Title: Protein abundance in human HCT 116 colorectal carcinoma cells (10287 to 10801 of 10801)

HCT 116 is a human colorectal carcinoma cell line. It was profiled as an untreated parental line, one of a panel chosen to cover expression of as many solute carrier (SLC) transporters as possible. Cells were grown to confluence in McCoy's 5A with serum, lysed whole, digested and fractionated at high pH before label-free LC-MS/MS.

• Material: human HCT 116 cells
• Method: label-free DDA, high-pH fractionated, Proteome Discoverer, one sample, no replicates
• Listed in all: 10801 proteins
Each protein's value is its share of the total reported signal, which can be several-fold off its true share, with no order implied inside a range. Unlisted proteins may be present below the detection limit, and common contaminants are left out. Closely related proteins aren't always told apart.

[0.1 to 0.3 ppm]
• ABCD2 (ATP-binding cassette sub-family D member 2)
• ADAM28 (Disintegrin and metalloproteinase domain-containing protein 28)
• ADAMTS7 (A disintegrin and metalloproteinase with thrombospondin motifs 7)
• ADGRL3 (Adhesion G protein-coupled receptor L3)
• ADH1C (Alcohol dehydrogenase 1C)
• AFAP1L1 (Actin filament-associated protein 1-like 1)
• ALPK3 (Alpha-protein kinase 3)
• ANKEF1 (Ankyrin repeat and EF-hand domain-containing protein 1)
• AOC1 (Diamine oxidase [copper-containing])
• ARHGAP25 (Rho GTPase-activating protein 25)
• ARID5A (AT-rich interactive domain-containing protein 5A)
• ARV1 (Protein ARV1)
• BLNK (B-cell linker protein)
• BRSK1 (Serine/threonine-protein kinase BRSK1)
• C2orf15 (Uncharacterized protein C2orf15)
• CCDC149 (Coiled-coil domain-containing protein 149)
• CCSER1 (Serine-rich coiled-coil domain-containing protein 1)
• CDK20 (Cyclin-dependent kinase 20)
• CDKN1B (Cyclin-dependent kinase inhibitor 1B)
• CFLAR (CASP8 and FADD-like apoptosis regulator)
• CGAS (Cyclic GMP-AMP synthase)
• COQ2 (4-hydroxybenzoate polyprenyltransferase, mitochondrial)
• CRYBB1 (Beta-crystallin B1)
• CXCL1 (Growth-regulated alpha protein)
• CXCL16 (C-X-C motif chemokine 16)
• DCAF8L1 (DDB1- and CUL4-associated factor 8-like protein 1)
• DENND2C (DENN domain-containing protein 2C)
• DNAJC12 (DnaJ homolog subfamily C member 12)
• DYNC2LI1 (Cytoplasmic dynein 2 light intermediate chain 1)
• EFS (Embryonal Fyn-associated substrate)
• EIF4E3 (Eukaryotic translation initiation factor 4E type 3)
• ELK3 (ETS domain-containing protein Elk-3)
• EML5 (Echinoderm microtubule-associated protein-like 5)
• EPHB6 (Ephrin type-B receptor 6)
• ETFRF1 (Electron transfer flavoprotein regulatory factor 1)
• ETS2 (Protein C-ets-2)
• ETV5 (ETS translocation variant 5)
• FBF1 (Fas-binding factor 1)
• FOXO6 (Forkhead box protein O6)
• FZD8 (Frizzled-8)
• GDPD3 (Lysophospholipase D GDPD3)
• GNAZ (Guanine nucleotide-binding protein G(z) subunit alpha)
• GPT (Alanine aminotransferase 1)
• GXYLT2 (Glucoside xylosyltransferase 2)
• HCN4 (Potassium/sodium hyperpolarization-activated cyclic nucleotide-gated channel 4)
• HEMK1 (MTRF1L release factor glutamine methyltransferase)
• HLA-DMA (HLA class II histocompatibility antigen, DM alpha chain)
• HTRA3 (Serine protease HTRA3)
• IFT43 (Intraflagellar transport protein 43 homolog)
• IGFBP5 (Insulin-like growth factor-binding protein 5)
• IKZF3 (Zinc finger protein Aiolos)
• IL4R (Interleukin-4 receptor subunit alpha)
• INSYN2B (Protein INSYN2B)
• KCTD2 (BTB/POZ domain-containing protein KCTD2)
• KDM4D (Lysine-specific demethylase 4D)
• KDM7A (Lysine-specific demethylase 7A)
• KRCC1 (Lysine-rich coiled-coil protein 1)
• LARGE1 (Xylosyl- and glucuronyltransferase LARGE1)
• LHX4 (LIM/homeobox protein Lhx4)
• LOXL2 (Lysyl oxidase homolog 2)
• MAP7D2 (MAP7 domain-containing protein 2)
• MKX (Homeobox protein Mohawk)
• MLXIPL (Carbohydrate-responsive element-binding protein)
• MT-CO1 (Cytochrome c oxidase subunit 1)
• MUC17 (Mucin-17)
• MYBPC3 (Myosin-binding protein C, cardiac-type)
• NAIF1 (Nuclear apoptosis-inducing factor 1)
• NINJ1 (Ninjurin-1)
• NLRC5 (Protein NLRC5)
• NLRP1 (NACHT, LRR and PYD domains-containing protein 1)
• NPM2 (Nucleoplasmin-2)
• NUDT7 (Peroxisomal coenzyme A diphosphatase NUDT7)
• OSGIN1 (Oxidative stress-induced growth inhibitor 1)
• PARD6A (Partitioning defective 6 homolog alpha)
• PHKG1 (Phosphorylase b kinase gamma catalytic chain, skeletal muscle/heart isoform)
• PPARGC1B (Peroxisome proliferator-activated receptor gamma coactivator 1-beta)
• PRICKLE1 (Prickle-like protein 1)
• PRLR (Prolactin receptor)
• PRRT3 (Proline-rich transmembrane protein 3)
• RASGRP1 (RAS guanyl-releasing protein 1)
• RBM11 (Splicing regulator RBM11)
• RCBTB2 (RCC1 and BTB domain-containing protein 2)
• RGS7 (Regulator of G-protein signaling 7)
• SCML1 (Sex comb on midleg-like protein 1)
• SEC16B (Protein transport protein Sec16B)
• SHLD2 (Shieldin complex subunit 2)
• SLC10A3 (P3 protein)
• SLC25A42 (Mitochondrial coenzyme A transporter SLC25A42)
• SLC39A5 (Zinc transporter ZIP5)
• SMIM29 (Small integral membrane protein 29)
• SPDEF (SAM pointed domain-containing Ets transcription factor)
• SRPX (Sushi repeat-containing protein SRPX)
• STRADB (STE20-related kinase adapter protein beta)
• TAPBPL (Tapasin-related protein)
• TIGD1 (Tigger transposable element-derived protein 1)
• TMEM45A (Transmembrane protein 45A)
• TNFSF10 (Tumor necrosis factor ligand superfamily member 10)
• TP53INP2 (Tumor protein p53-inducible nuclear protein 2)
• TRAF1 (TNF receptor-associated factor 1)
• TTPA (Alpha-tocopherol transfer protein)
• VAV1 (Proto-oncogene vav)
• VSTM2L (V-set and transmembrane domain-containing protein 2-like protein)
• XBP1 (X-box-binding protein 1)
• ZIC2 (Zinc finger protein ZIC 2)
• ZNF133 (Zinc finger protein 133)
• ZNF20 (Zinc finger protein 20)
• ZNF282 (Zinc finger protein 282)
• ZNF419 (Zinc finger protein 419)
• ZNF423 (Zinc finger protein 423)
• ZNF469 (Zinc finger protein 469)
• ZNF486 (Zinc finger protein 486)
• ZNF490 (Zinc finger protein 490)
• ZNF667 (Zinc finger protein 667)
• ZNF688 (Zinc finger protein 688)
• ZNF773 (Zinc finger protein 773)
• ZNF814 (Zinc finger protein 814)
• ZNF829 (Zinc finger protein 829)
• ZNF91 (Zinc finger protein 91)
• ZSCAN12 (Zinc finger and SCAN domain-containing protein 12)
• ZSCAN29 (Zinc finger and SCAN domain-containing protein 29)

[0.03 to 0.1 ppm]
• ABCB9 (ABC-type oligopeptide transporter ABCB9)
• ABHD14A (Protein ABHD14A)
• ACBD7 (Acyl-CoA-binding domain-containing protein 7)
• ACE2 (Angiotensin-converting enzyme 2)
• ACOT4 (Peroxisomal succinyl-coenzyme A thioesterase)
• ADAM11 (Disintegrin and metalloproteinase domain-containing protein 11)
• ADAMTS17 (A disintegrin and metalloproteinase with thrombospondin motifs 17)
• ADAMTSL1 (ADAMTS-like protein 1)
• ADCK2 (Uncharacterized aarF domain-containing protein kinase 2)
• ADGRB1 (Adhesion G protein-coupled receptor B1)
• AGBL1 (Cytosolic carboxypeptidase 4)
• AGXT2 (Alanine--glyoxylate aminotransferase 2, mitochondrial)
• AHI1 (Jouberin)
• AJM1 (Apical junction component 1 homolog)
• AKIRIN1 (Akirin-1)
• ALOX5 (Polyunsaturated fatty acid 5-lipoxygenase)
• ANKRA2 (Ankyrin repeat family A protein 2)
• ANKRD1 (Ankyrin repeat domain-containing protein 1)
• ANKRD36C (Ankyrin repeat domain-containing protein 36C)
• ANKRD63 (Ankyrin repeat domain-containing protein 63)
• APBB1IP (Amyloid beta A4 precursor protein-binding family B member 1-interacting protein)
• APCDD1L (Protein APCDD1-like)
• ARHGEF38 (Rho guanine nucleotide exchange factor 38)
• ARL5A (ADP-ribosylation factor-like protein 5A)
• AVPI1 (Arginine vasopressin-induced protein 1)
• BAAT (Bile acid-CoA:amino acid N-acyltransferase)
• BARHL2 (BarH-like 2 homeobox protein)
• BBS9 (Protein PTHB1)
• BHLHE40 (Class E basic helix-loop-helix protein 40)
• BTBD19 (BTB/POZ domain-containing protein 19)
• BTG1 (Protein BTG1)
• C14orf93 (Uncharacterized protein C14orf93)
• CA4 (Carbonic anhydrase 4)
• CA9 (Carbonic anhydrase 9)
• CAPN8 (Calpain-8)
• CARD14 (Caspase recruitment domain-containing protein 14)
• CARD6 (Caspase recruitment domain-containing protein 6)
• CBFA2T2 (Protein CBFA2T2)
• CCDC107 (Coiled-coil domain-containing protein 107)
• CCDC112 (Coiled-coil domain-containing protein 112)
• CCDC125 (Coiled-coil domain-containing protein 125)
• CCDC142 (Coiled-coil domain-containing protein 142)
• CCDC152 (Coiled-coil domain-containing protein 152)
• CCSAP (Centriole, cilia and spindle-associated protein)
• CD180 (CD180 antigen)
• CDKN2D (Cyclin-dependent kinase 4 inhibitor D)
• CDYL2 (Chromodomain Y-like protein 2)
• CELSR3 (Cadherin EGF LAG seven-pass G-type receptor 3)
• CENPW (Centromere protein W)
• CEP15 (Centrosomal protein 15)
• CEP57L1 (Centrosomal protein CEP57L1)
• CHL1 (Neural cell adhesion molecule L1-like protein)
• CHRNA5 (Neuronal acetylcholine receptor subunit alpha-5)
• CHST10 (Carbohydrate sulfotransferase 10)
• CHST2 (Carbohydrate sulfotransferase 2)
• COL26A1 (Collagen alpha-1(XXVI) chain)
• CPEB3 (Cytoplasmic polyadenylation element-binding protein 3)
• CREB3 (Cyclic AMP-responsive element-binding protein 3)
• CREB3L1 (Cyclic AMP-responsive element-binding protein 3-like protein 1)
• CREB5 (Cyclic AMP-responsive element-binding protein 5)
• CRISP3 (Cysteine-rich secretory protein 3)
• CRISPLD1 (Cysteine-rich secretory protein LCCL domain-containing 1)
• CYP26B1 (Cytochrome P450 26B1)
• CYP27C1 (Cytochrome P450 27C1)
• CYP2W1 (Cytochrome P450 2W1)
• CYP3A7 (Cytochrome P450 3A7)
• DBP (D site-binding protein)
• DCX (Neuronal migration protein doublecortin)
• DENND2A (DENN domain-containing protein 2A)
• DLGAP1 (Disks large-associated protein 1)
• DMRT3 (Doublesex- and mab-3-related transcription factor 3)
• DOCK2 (Dedicator of cytokinesis protein 2)
• DOK7 (Protein Dok-7)
• DTX3 (Probable E3 ubiquitin-protein ligase DTX3)
• DUSP10 (Dual specificity protein phosphatase 10)
• DZIP1 (Cilium assembly protein DZIP1)
• DZIP1L (Cilium assembly protein DZIP1L)
• EDNRB (Endothelin receptor type B)
• EFHC1 (EF-hand domain-containing protein 1)
• EIF1 (Eukaryotic translation initiation factor 1)
• EOLA2 (Protein EOLA2)
• EXO5 (Exonuclease V)
• EXT1 (Exostosin-1)
• FAAH2 (Fatty-acid amide hydrolase 2)
• FAM174B (Membrane protein FAM174B)
• FAM180A (Protein FAM180A)
• FAXC (Failed axon connections homolog)
• FBXO16 (F-box only protein 16)
• FOXG1 (Forkhead box protein G1)
• FOXR2 (Forkhead box protein R2)
• FRAT2 (GSK-3-binding protein FRAT2)
• FTCD (Formimidoyltransferase-cyclodeaminase)
• GABRA3 (Gamma-aminobutyric acid receptor subunit alpha-3)
• GAL3ST2 (Galactose-3-O-sulfotransferase 2)
• GAREM2 (GRB2-associated and regulator of MAPK protein 2)
• GMCL1 (Germ cell-less protein-like 1)
• GPM6A (Neuronal membrane glycoprotein M6-a)
• GPR157 (G-protein coupled receptor 157)
• GPR161 (G-protein coupled receptor 161)
• GPR176 (G-protein coupled receptor 176)
• GPRIN2 (G protein-regulated inducer of neurite outgrowth 2)
• GPX3 (Glutathione peroxidase 3)
• GRHL3 (Grainyhead-like protein 3 homolog)
• GRIK2 (Glutamate receptor ionotropic, kainate 2)
• GUCY1A1 (Guanylate cyclase soluble subunit alpha-1)
• GYG2 (Glycogenin-2)
• HIGD2A (HIG1 domain family member 2A, mitochondrial)
• HILPDA (Hypoxia-inducible lipid droplet-associated protein)
• HIPK3 (Homeodomain-interacting protein kinase 3)
• HOXC10 (Homeobox protein Hox-C10)
• HOXC11 (Homeobox protein Hox-C11)
• HPD (4-hydroxyphenylpyruvate dioxygenase)
• HPN (Serine protease hepsin)
• HSP90AA2P (Heat shock protein HSP 90-alpha A2)
• IFNAR2 (Interferon alpha/beta receptor 2)
• IKZF4 (Zinc finger protein Eos)
• IL22RA1 (Interleukin-22 receptor subunit alpha-1)
• IL32 (Interleukin-32)
• ING1 (Inhibitor of growth protein 1)
• IRAK3 (Interleukin-1 receptor-associated kinase 3)
• IRX5 (Iroquois-class homeodomain protein IRX-5)
• ITGA9 (Integrin alpha-9)
• ITGBL1 (Integrin beta-like protein 1)
• JAZF1 (Juxtaposed with another zinc finger protein 1)
• JDP2 (Jun dimerization protein 2)
• KANSL1L (KAT8 regulatory NSL complex subunit 1-like protein)
• KCNB2 (Potassium voltage-gated channel subfamily B member 2)
• KIT (Mast/stem cell growth factor receptor Kit)
• KLF12 (Krueppel-like factor 12)
• KLHL14 (Kelch-like protein 14)
• KLHL29 (Kelch-like protein 29)
• KLK15 (Kallikrein-15)
• LATS2 (Serine/threonine-protein kinase LATS2)
• LCA5 (Lebercilin)
• LFNG (Beta-1,3-N-acetylglucosaminyltransferase lunatic fringe)
• LIN7B (Protein lin-7 homolog B)
• LOC100271840 (Uncharacterized protein DKFZp434B061)
• LRFN3 (Leucine-rich repeat and fibronectin type-III domain-containing protein 3)
• LY6D (Lymphocyte antigen 6D)
• LYSMD4 (LysM and putative peptidoglycan-binding domain-containing protein 4)
• MAB21L1 (Putative nucleotidyltransferase MAB21L1)
• MAP3K8 (Mitogen-activated protein kinase kinase kinase 8)
• MATN2 (Matrilin-2)
• MFSD3 (Major facilitator superfamily domain-containing protein 3)
• MMP16 (Matrix metalloproteinase-16)
• MPPE1 (Metallophosphoesterase 1)
• MSANTD3 (Myb/SANT-like DNA-binding domain-containing protein 3)
• MTCL3 (Microtubule cross-linking factor 3)
• MTMR8 (Phosphatidylinositol-3,5-bisphosphate 3-phosphatase MTMR8)
• MTSS1 (Protein MTSS 1)
• MTUS2 (Microtubule-associated tumor suppressor candidate 2)
• MUC15 (Mucin-15)
• MYBL1 (Myb-related protein A)
• MZF1 (Myeloid zinc finger 1)
• NAALAD2 (N-acetylated-alpha-linked acidic dipeptidase 2)
• NANOS1 (Nanos homolog 1)
• NCF2 (Neutrophil cytosol factor 2)
• NDUFC1 (NADH dehydrogenase [ubiquinone] 1 subunit C1, mitochondrial)
• NEK11 (Serine/threonine-protein kinase Nek11)
• NPC1L1 (NPC1-like intracellular cholesterol transporter 1)
• NPHP1 (Nephrocystin-1)
• NPPB (Natriuretic peptides B)
• NR4A3 (Nuclear receptor subfamily 4 group A member 3)
• NRSN2 (Neurensin-2)
• NXPE3 (NXPE family member 3)
• OGN (Mimecan)
• PAMR1 (Inactive serine protease PAMR1)
• PAPLN (Papilin)
• PCDH9 (Protocadherin-9)
• PCOLCE2 (Procollagen C-endopeptidase enhancer 2)
• PDE9A (High affinity cGMP-specific 3',5'-cyclic phosphodiesterase 9A)
• PI15 (Peptidase inhibitor 15)
• PIGP (Phosphatidylinositol N-acetylglucosaminyltransferase subunit P)
• PLA2G4F (Cytosolic phospholipase A2 zeta)
• PLAAT4 (Phospholipase A and acyltransferase 4)
• PLEKHD1 (Pleckstrin homology domain-containing family D member 1)
• PNPLA3 (1-acylglycerol-3-phosphate O-acyltransferase PNPLA3)
• POLR3GL (DNA-directed RNA polymerase III subunit RPC7-like)
• PRPH (Peripherin)
• PSD4 (PH and SEC7 domain-containing protein 4)
• PTK6 (Protein-tyrosine kinase 6)
• PTX3 (Pentraxin-related protein PTX3)
• PWWP3B (PWWP domain-containing DNA repair factor 3B)
• RAB11FIP3 (Rab11 family-interacting protein 3)
• RAB26 (Ras-related protein Rab-26)
• RAB3A (Ras-related protein Rab-3A)
• RAB3C (Ras-related protein Rab-3C)
• RASL12 (Ras-like protein family member 12)
• RETREG1 (Reticulophagy regulator 1)
• RGS1 (Regulator of G-protein signaling 1)
• RHPN1 (Rhophilin-1)
• RILPL2 (RILP-like protein 2)
• RNF217 (E3 ubiquitin-protein ligase RNF217)
• RNLS (Renalase)
• RUBCNL (Protein associated with UVRAG as autophagy enhancer)
• SAT1 (Diamine acetyltransferase 1)
• SCARF2 (Scavenger receptor class F member 2)
• SCN9A (Sodium channel protein type 9 subunit alpha)
• SDC3 (Syndecan-3)
• SDK1 (Protein sidekick-1)
• SGK2 (Serine/threonine-protein kinase Sgk2)
• SHISA4 (Protein shisa-4)
• SIX1 (Homeobox protein SIX1)
• SLC26A11 (Sodium-independent sulfate anion transporter)
• SLC28A3 (Solute carrier family 28 member 3)
• SLC30A10 (Calcium/manganese antiporter SLC30A10)
• SLC37A1 (Glucose-6-phosphate exchanger SLC37A1)
• SLC45A3 (Solute carrier family 45 member 3)
• SLC46A3 (Lysosomal proton-coupled steroid conjugate and bile acid symporter SLC46A3)
• SLC6A2 (Sodium-dependent noradrenaline transporter)
• SLC6A20 (Sodium- and chloride-dependent transporter XTRP3)
• SLC9A2 (Sodium/hydrogen exchanger 2)
• SLC9B2 (Sodium/hydrogen exchanger 9B2)
• SLFN13 (Schlafen family member 13)
• SMIM19 (Small integral membrane protein 19)
• SNAI2 (Zinc finger protein SNAI2)
• SNAP91 (Clathrin coat assembly protein AP180)
• SOBP (Sine oculis-binding protein homolog)
• SP8 (Transcription factor Sp8)
• SPHK1 (Sphingosine kinase 1)
• ST6GALNAC3 (Alpha-N-acetylgalactosaminide alpha-2,6-sialyltransferase 3)
• ST7L (Suppressor of tumorigenicity 7 protein-like)
• STC1 (Stanniocalcin-1)
• SUSD5 (Sushi domain-containing protein 5)
• SYT14 (Synaptotagmin-14)
• SYT6 (Synaptotagmin-6)
• TBC1D32 (Protein broad-minded)
• TBX1 (T-box transcription factor TBX1)
• TBX18 (T-box transcription factor TBX18)
• TCEAL8 (Transcription elongation factor A protein-like 8)
• TCF7 (Transcription factor 7)
• TEF (Thyrotroph embryonic factor)
• TESMIN (Tesmin)
• TFPI (Tissue factor pathway inhibitor)
• THBS4 (Thrombospondin-4)
• TMEM106A (Transmembrane protein 106A)
• TMEM134 (Transmembrane protein 134)
• TMEM19 (Transmembrane protein 19)
• TMEM98 (Transmembrane protein 98)
• TMTC1 (Protein O-mannosyl-transferase TMTC1)
• TOB1 (Protein Tob1)
• TRIM58 (E3 ubiquitin-protein ligase TRIM58)
• TRMT10B (tRNA methyltransferase 10 homolog B)
• TSPAN7 (Tetraspanin-7)
• TTBK2 (Tau-tubulin kinase 2)
• TTC23 (Tetratricopeptide repeat protein 23)
• TUB (Tubby protein homolog)
• VANGL2 (Vang-like protein 2)
• VEGFC (Vascular endothelial growth factor C)
• VIPR1 (Vasoactive intestinal polypeptide receptor 1)
• WASF3 (Actin-binding protein WASF3)
• WBP1L (WW domain binding protein 1-like)
• WDR72 (WD repeat-containing protein 72)
• WNT5B (Protein Wnt-5b)
• XAF1 (XIAP-associated factor 1)
• YIPF2 (Protein YIPF2)
• ZDBF2 (DBF4-type zinc finger-containing protein 2)
• ZDHHC14 (Palmitoyltransferase ZDHHC14)
• ZDHHC9 (Palmitoyltransferase ZDHHC9)
• ZFP14 (Zinc finger protein 14 homolog)
• ZFP41 (Zinc finger protein 41 homolog)
• ZIC5 (Zinc finger protein ZIC 5)
• ZIK1 (Zinc finger protein interacting with ribonucleoprotein K)
• ZMAT4 (Zinc finger matrin-type protein 4)
• ZMYM5 (Zinc finger MYM-type protein 5)
• ZNF135 (Zinc finger protein 135)
• ZNF175 (Zinc finger protein 175)
• ZNF180 (Zinc finger protein 180)
• ZNF181 (Zinc finger protein 181)
• ZNF2 (Zinc finger protein 2)
• ZNF202 (Zinc finger protein 202)
• ZNF283 (Zinc finger protein 283)
• ZNF34 (Zinc finger protein 34)
• ZNF341 (Zinc finger protein 341)
• ZNF391 (Zinc finger protein 391)
• ZNF417 (Zinc finger protein 417)
• ZNF449 (Zinc finger protein 449)
• ZNF468 (Zinc finger protein 468)
• ZNF529 (Zinc finger protein 529)
• ZNF565 (Zinc finger protein 565)
• ZNF569 (Zinc finger protein 569)
• ZNF570 (Zinc finger protein 570)
• ZNF585B (Zinc finger protein 585B)
• ZNF614 (Zinc finger protein 614)
• ZNF615 (Zinc finger protein 615)
• ZNF653 (Zinc finger protein 653)
• ZNF74 (Zinc finger protein 74)
• ZNF799 (Zinc finger protein 799)
• ZNF805 (Zinc finger protein 805)
• ZNF808 (Zinc finger protein 808)
• ZNF839 (Zinc finger protein 839)
• ZNF84 (Zinc finger protein 84)
• ZNF85 (Zinc finger protein 85)
• ZNF90 (Zinc finger protein 90)
• ZRSR2 (U2 small nuclear ribonucleoprotein auxiliary factor 35 kDa subunit-related protein 2)

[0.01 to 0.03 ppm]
• ADGRA2 (Adhesion G protein-coupled receptor A2)
• AFF2 (AF4/FMR2 family member 2)
• AIFM3 (Apoptosis-inducing factor 3)
• AOX1 (Aldehyde oxidase)
• ATP13A5 (Probable cation-transporting ATPase 13A5)
• AZIN1 (Antizyme inhibitor 1)
• BATF3 (Basic leucine zipper transcriptional factor ATF-like 3)
• BMF (Bcl-2-modifying factor)
• CCDC190 (Coiled-coil domain-containing protein 190)
• CCDC68 (Coiled-coil domain-containing protein 68)
• CDH6 (Cadherin-6)
• CITED4 (Cbp/p300-interacting transactivator 4)
• CNTFR (Ciliary neurotrophic factor receptor subunit alpha)
• CR2 (Complement receptor type 2)
• CRISPLD2 (Cysteine-rich secretory protein LCCL domain-containing 2)
• DNAJC4 (DnaJ homolog subfamily C member 4)
• ECEL1 (Endothelin-converting enzyme-like 1)
• EMILIN2 (EMILIN-2)
• F2RL1 (Proteinase-activated receptor 2)
• FGF13 (Fibroblast growth factor 13)
• FMOD (Fibromodulin)
• FNDC10 (Fibronectin type III domain-containing protein 10)
• GJA5 (Gap junction alpha-5 protein)
• GPM6B (Neuronal membrane glycoprotein M6-b)
• GRAMD1B (Protein Aster-B)
• GRAMD2A (GRAM domain-containing protein 2A)
• HDAC11 (Histone deacetylase 11)
• HDAC9 (Histone deacetylase 9)
• HIF1A (Hypoxia-inducible factor 1-alpha)
• HLX (H2.0-like homeobox protein)
• KRBA1 (Protein KRBA1)
• LAMA2 (Laminin subunit alpha-2)
• LGALS2 (Galectin-2)
• MID2 (Probable E3 ubiquitin-protein ligase MID2)
• MYO7A (Unconventional myosin-VIIa)
• NEURL1B (E3 ubiquitin-protein ligase NEURL1B)
• NKD2 (Protein naked cuticle homolog 2)
• PCDHB13 (Protocadherin beta-13)
• PDGFC (Platelet-derived growth factor C)
• PIK3IP1 (Phosphoinositide-3-kinase-interacting protein 1)
• PPARG (Peroxisome proliferator-activated receptor gamma)
• PPP4R3C (Protein PPP4R3C)
• PRDM8 (PR domain zinc finger protein 8)
• RAPGEF3 (Rap guanine nucleotide exchange factor 3)
• RASD1 (Dexamethasone-induced Ras-related protein 1)
• RGS14 (Regulator of G-protein signaling 14)
• RSPH1 (Radial spoke head 1 homolog)
• SALL4 (Sal-like protein 4)
• SEMA4F (Semaphorin-4F)
• SLC16A7 (Monocarboxylate transporter 2)
• SLX1A (Structure-specific endonuclease subunit SLX1)
• SMPD3 (Sphingomyelin phosphodiesterase 3)
• SNPH (Syntaphilin)
• SPEG (Striated muscle preferentially expressed protein kinase)
• ST6GALNAC2 (Alpha-N-acetylgalactosaminide alpha-2,6-sialyltransferase 2)
• ST8SIA4 (CMP-N-acetylneuraminate-poly-alpha-2,8-sialyltransferase)
• TBCCD1 (TBCC domain-containing protein 1)
• THRA (Thyroid hormone receptor alpha)
• THSD1 (Thrombospondin type-1 domain-containing protein 1)
• TNFRSF10C (Tumor necrosis factor receptor superfamily member 10C)
• TNFRSF10D (Tumor necrosis factor receptor superfamily member 10D)
• TNNC1 (Troponin C, slow skeletal and cardiac muscles)
• TRIM67 (Tripartite motif-containing protein 67)
• UNC5C (Netrin receptor UNC5C)
• VEGFA (Vascular endothelial growth factor A, long form)
• VMAC (Vimentin-type intermediate filament-associated coiled-coil protein)
• WNT10A (Protein Wnt-10a)
• ZC3H6 (Zinc finger CCCH domain-containing protein 6)
• ZKSCAN2 (Zinc finger protein with KRAB and SCAN domains 2)
• ZKSCAN5 (Zinc finger protein with KRAB and SCAN domains 5)
• ZNF141 (Zinc finger protein 141)
• ZNF169 (Zinc finger protein 169)
• ZNF23 (Zinc finger protein 23)
• ZNF25 (Zinc finger protein 25)
• ZNF251 (Zinc finger protein 251)
• ZNF33B (Zinc finger protein 33B)
• ZNF345 (Zinc finger protein 345)
• ZNF394 (Zinc finger protein 394)
• ZNF443 (Zinc finger protein 443)
• ZNF467 (Zinc finger protein 467)
• ZNF549 (Zinc finger protein 549)
• ZNF554 (Zinc finger protein 554)
• ZNF563 (Zinc finger protein 563)
• ZNF572 (Zinc finger protein 572)
• ZNF675 (Zinc finger protein 675)
• ZNF69 (Zinc finger protein 69)
• ZNF714 (Zinc finger protein 714)
• ZNF774 (Zinc finger protein 774)

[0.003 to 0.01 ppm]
• ABHD13 (Protein ABHD13)
• BTN3A3 (Butyrophilin subfamily 3 member A3)
• CCT6B (T-complex protein 1 subunit zeta-2)
• GLIS3 (Zinc finger protein GLIS3)
• IL22RA2 (Interleukin-22 receptor subunit alpha-2)
• KMT5C (Histone-lysine N-methyltransferase KMT5C)
• PEX2 (Peroxisome biogenesis factor 2)
• ZFHX2 (Zinc finger homeobox protein 2)
• ZNF573 (Zinc finger protein 573)
• ZNF660 (Zinc finger protein 660)
• ZNF81 (Zinc finger protein 81)

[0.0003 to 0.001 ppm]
• SIM1 (Single-minded homolog 1)